Os03g0241200 Os03g0241200 protein in Oryza sativa [A0A8J8Y351]

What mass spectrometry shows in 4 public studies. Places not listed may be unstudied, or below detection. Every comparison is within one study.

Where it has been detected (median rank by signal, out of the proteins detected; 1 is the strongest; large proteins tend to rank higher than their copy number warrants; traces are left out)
- cultured cells | no. 510 of 1900 (1 study)
- seedling | no. 1500 of 4200 (1 study)
- leaf | no. 3100 of 7700 (2 studies, 1800 to 4500)